Arabidopsis thaliana Small ribosomal subunit protein mL103 (rPPR7) (At4g36680)

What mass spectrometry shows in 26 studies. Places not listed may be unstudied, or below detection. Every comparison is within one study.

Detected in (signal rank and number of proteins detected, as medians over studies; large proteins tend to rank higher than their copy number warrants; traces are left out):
cell suspension culture | no. 1100 of 4800 (1 study)
mature pollen | no. 1000 of 3700 (1 study)
cultured cells | no. 1700 of 3500 (3 studies, 1400 to 2800)
whole plant | no. 2400 of 4900 (3 studies, 2200 to 2500)
seedling | no. 2800 of 5100 (6 studies, 1900 to 3700)
root | no. 3500 of 7100 (4 studies, 2300 to 4300)
shoot | no. 3500 of 6100 (2 studies, 3300 to 3600)
seed | no. 4100 of 7800 (1 study)

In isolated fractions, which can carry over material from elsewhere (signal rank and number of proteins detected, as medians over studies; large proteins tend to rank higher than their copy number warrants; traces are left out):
cell suspension culture, soluble fraction | no. 1200 of 6000 (1 study)

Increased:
leaves of mature rosette of Arabidopsis thaliana; ciaf1-1 mutant vs wild type Col-0: 1.5× (n=2)
8-day-old dark-grown seedlings of Arabidopsis thaliana; lon1-1 mutant vs wild type Col-0: 2.4× (n=3)

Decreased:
seeds of Arabidopsis thaliana accession Cvi-0 vs seeds of Arabidopsis thaliana accession Col-0; Cvi-0 vs Col-0, imbibed seeds, monosomal fraction: 3× (n=3)
whole seedlings of Arabidopsis thaliana Col-0 grown 3 days in the dark; 72 h white light vs 0 h (etiolated): 2.2× (n=3)
Arabidopsis thaliana plants; nitrogen starvation vs control with nitrogen, in atg5 knockout: 1.7× (n=4)

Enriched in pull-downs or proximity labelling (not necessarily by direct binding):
oligo(dT) RNA interactome capture pull-downs from leaves of mature Arabidopsis thaliana Col-0 plants; UV crosslinked vs non-crosslinked oligo(dT) capture: quantified only in UV crosslinked (n=4)
anti-HA pull-downs from mitochondria purified from Arabidopsis thaliana; mtIF3-HA pull-down vs wild-type control pull-down: 4.4× (n=2)
pull-downs with beads from nucleoplasmic protein extract of Arabidopsis thaliana; AtGRP7 RNA-bait pull-down vs empty beads: 3.9× (n=4)
streptavidin pull-downs from roots of Arabidopsis thaliana seedlings fed biotin; CASP1-TurboID vs cytosolic TurboID: quantified only in CASP1-TurboID (n=3)